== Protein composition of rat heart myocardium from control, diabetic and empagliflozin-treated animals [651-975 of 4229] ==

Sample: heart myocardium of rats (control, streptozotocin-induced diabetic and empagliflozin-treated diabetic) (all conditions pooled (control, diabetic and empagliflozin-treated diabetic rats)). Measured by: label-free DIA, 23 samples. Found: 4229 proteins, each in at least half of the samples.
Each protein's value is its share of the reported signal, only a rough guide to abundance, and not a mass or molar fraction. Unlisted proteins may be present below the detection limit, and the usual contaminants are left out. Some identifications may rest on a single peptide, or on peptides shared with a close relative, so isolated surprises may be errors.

Gene name	Amount (ppm)	Detected in
Serpina3c	80	23/23
Rack1	80	23/23
Oat	80	23/23
Rps8	79	23/23
Ephx2	79	23/23
Mpst	79	23/23
Rps26	78	23/23
Hnrnpu	77	23/23
Hint2	77	23/23
Nampt	77	23/23
Clu	77	23/23
Gpd1l	77	23/23
Usp5	77	23/23
Rpl14	76	23/23
Pecr	76	23/23
Mavs	76	23/23
Rpl13a	75	23/23
D3ZWE0	75	23/23
Serpina3n	75	23/23
Pdk4	74	23/23
Lonp1	74	23/23
Ctnna1	73	23/23
Q68FZ8	73	23/23
Itih4	73	23/23
Rab1b	73	23/23
Mcee	73	23/23
Acot7	73	23/23
Cavin2	73	23/23
Mrpl12	72	23/23
Cct7	72	23/23
Mmut	72	23/23
B2RZ72	72	23/23
Q5XIH1	71	23/23
Rps15a	71	23/23
Skp1	71	23/23
Dglucy	71	23/23
Tubb5	71	23/23
B2RZA9	71	23/23
Adh5	70	23/23
Rpl26-ps2	70	23/23
Naxe	70	23/23
Arl6ip5	70	23/23
Tpm2	70	23/23
M0R7M5	69	23/23
Timm21	69	23/23
Pgp	69	23/23
Vars1	68	23/23
Reep5	68	23/23
Clybl	68	23/23
Dnaja3	68	23/23
Slc27a1	67	23/23
Pnpo	67	23/23
Hba-a3	67	21/23
Rpl19	67	23/23
Rnh1	67	23/23
Gstk1	67	23/23
Rpl36l3	67	23/23
Tomm40	67	23/23
Ppib	67	23/23
Akr7a2	67	23/23
Col4a2	66	23/23
Banf1	66	23/23
Q6P9U0	66	23/23
Slc16a1	66	23/23
Pdpr	66	23/23
D3ZIE9	66	23/23
Tmem126a	65	23/23
Rpl30	65	23/23
Gcdh	65	23/23
Anp32a	65	23/23
Rangap1	65	23/23
Cand1	64	23/23
B5DFI9	64	23/23
Rpl22	64	23/23
Tagln	64	23/23
Slmap	64	23/23
P20767	64	23/23
Phyhip	64	23/23
Col1a2	64	23/23
Map1lc3b	64	23/23
Rps11	63	23/23
Rpl4	63	23/23
Q5XIG9	63	23/23
Impa2	63	23/23
Hspa1a/Hspa1b	63	23/23
Psma6	62	23/23
Pgm5	62	23/23
Tln2	62	23/23
Vnn1	62	23/23
Gsn	62	23/23
Npepps	62	23/23
Rab5a	62	23/23
Reep6	62	23/23
Tomm22	62	23/23
Synpo2	62	23/23
Arhgdia	61	23/23
Cltb	61	23/23
Pfdn6	61	23/23
Dnaja2	61	23/23
Gfm1	61	23/23
Jph2	60	23/23
Cct5	60	23/23
Q5RJR9	60	23/23
Eif3h	60	23/23
Smpx	60	23/23
Timm50	60	23/23
Ambp	60	23/23
Nexn	60	23/23
Cdc42	60	23/23
Lama5	60	23/23
Glod4	59	23/23
Gbe1	59	23/23
Gpx4	59	23/23
Lap3	59	23/23
Vat1	59	23/23
H1-5	59	23/23
M0RA79	59	23/23
Hmgcs2	59	23/23
Rbp1	59	23/23
Rps21	59	23/23
Impa1	59	23/23
Txnrd2	59	23/23
Myo1c	59	23/23
Gja1	59	23/23
Pdlim1	58	23/23
Nutf2	58	23/23
Ddah2	58	23/23
Lgals5	58	23/23
Clpb	57	23/23
Q5U362	57	23/23
Dync1h1	57	23/23
Prps1	57	23/23
C0JPT7	57	23/23
Coq5	57	23/23
Pabpc4	57	23/23
Psmc3	57	23/23
Rpl35	57	23/23
Rab7a	57	23/23
Mt-co3	57	23/23
Uba2	56	23/23
Pex16	56	23/23
Ccdc141	56	23/23
S100a10	56	23/23
Cct4	56	23/23
Ddx39b	56	23/23
Cavin3	55	23/23
Clic4	55	23/23
Tspan8	55	19/23
Htra2	55	23/23
Pmpcb	55	23/23
Capn2	55	23/23
Itih3	55	23/23
Akr1a1	55	23/23
Tpp2	55	23/23
Sord	55	23/23
Dysf	54	23/23
Myl7	54	17/23
Rps17	54	23/23
Tcp1	54	23/23
Nfu1	54	23/23
Ola1	54	23/23
Isca2	54	23/23
Hnrnpab	54	23/23
Rps12	54	23/23
Sirt3	54	23/23
Fermt2	54	23/23
Ppp1r12b	54	23/23
Acad10	53	23/23
Popdc2	53	23/23
Rab1A	53	23/23
Fitm2	53	23/23
A0A0G2KA82	53	23/23
Suox	53	23/23
Tecr	53	23/23
Acyp2	53	23/23
Rpl11	53	23/23
Gstz1	52	23/23
Vps35	52	23/23
Gstt2	52	23/23
Rps7	52	23/23
Mdp1	52	23/23
Nudcd2	52	23/23
D3ZSF3	52	23/23
Dpt	52	23/23
Q642A4	51	23/23
Rpl32	51	23/23
Prelp	51	23/23
Hnrnpa1	51	23/23
Cd81	51	23/23
Q68FY4	51	23/23
Rpl21	51	23/23
Tmem182	51	23/23
Rpl27	51	23/23
Dctn2	51	23/23
Sh3kbp1	51	23/23
Tln1	51	23/23
Sgcb	51	23/23
Tubal3	51	23/23
Synpo	51	23/23
Timm44	51	23/23
Atad1	51	23/23
Cap2	51	23/23
Dtna	50	23/23
Rpl5	50	23/23
Prkacb	50	23/23
Ddah1	50	23/23
Abcb8	49	23/23
Ndufaf3	49	23/23
Eef1b2	49	23/23
Popdc1	49	23/23
Coq10a	49	23/23
S100a4	49	23/23
Spr	49	23/23
Smc1a	49	23/23
Ufd1	48	23/23
Cct2	48	23/23
Afm	48	23/23
Cand2	48	23/23
Rab14	48	23/23
Ndufaf4	48	23/23
Sptbn2	48	23/23
Pafah1b2	48	23/23
Eea1	48	23/23
Rhoa	47	23/23
Ddx17	47	23/23
RT1-A1b	47	23/23
Rps10	47	23/23
Hnrnpa3	47	23/23
Rps27l	47	23/23
Psmb1	47	23/23
Psmc2	47	23/23
Psma5	47	23/23
Tmx4	47	23/23
Srsf2	46	23/23
Macroh2a1	46	23/23
Cav3	46	23/23
Iba57	46	23/23
Get3	46	23/23
Cdc42se2	46	17/23
A0A0G2JTG7	46	23/23
Arpc2	45	23/23
Cav2	45	23/23
Acsf3	45	23/23
Ppp1cb	45	23/23
Letm1	45	23/23
Nadk2	45	23/23
Synpo2l	45	23/23
Ldhal6b	45	23/23
Fn1	45	23/23
Pdf	44	23/23
Tfam	44	23/23
Pcyt2	44	23/23
Psmb4	44	23/23
Cct6a	44	23/23
Col4a4	44	23/23
Gars1	44	23/23
Rpl17	44	23/23
Psmb6	44	23/23
Phyh	43	23/23
Cmpk1	43	23/23
L2hgdh	43	23/23
Ube2d3	43	23/23
Fundc2	43	23/23
Acot9	43	23/23
Rpl18a	43	23/23
Ociad1	43	23/23
Cfh	43	23/23
Dmac2l	43	23/23
Rpl10	43	23/23
Myh9	43	23/23
Xdh	43	23/23
Slc25a22	42	23/23
Mrps34	42	23/23
Lias	42	23/23
Eif3j	42	23/23
F1LU03	42	23/23
Prkar2a	42	23/23
Taldo1	42	23/23
Cstb	42	23/23
Dnaja4	42	23/23
Fam210a	42	23/23
Rap1a	42	23/23
Sar1b	42	23/23
Rab2a	42	23/23
Col15a1	41	23/23
Sirt5	41	23/23
A0A096MJB5	41	23/23
Arl8a	41	23/23
Acyp1	41	23/23
Ufc1	41	23/23
Adk	41	23/23
Asah1	41	23/23
Capns1	40	23/23
Rhot1	40	23/23
Macroh2a2	40	23/23
Arl8b	40	23/23
Rpl34	40	23/23
Rps3a	40	23/23
Cuta	40	23/23
Rpl27a	40	23/23
Ctsb	40	23/23
Psmc1	40	23/23
Me1	40	23/23
Speg	40	23/23
Bcam	40	23/23
Dsg2	39	23/23
Pmm2	39	23/23
Tuba8	39	23/23
Q7TP38	39	23/23
Isoc2b	39	23/23
Obsl1	39	23/23
Manf	39	23/23
Synj2bp	39	23/23
Ptges3	39	23/23
Psmd2	39	23/23
Rps29	39	23/23
Crip1	39	23/23
Dynlrb1	39	23/23
Myl12b	38	23/23
Erlin2	38	23/23
Cd93	38	23/23
Coq7	38	23/23
Ldhd	38	23/23
Slc8a1	38	23/23
Tom1l1	38	23/23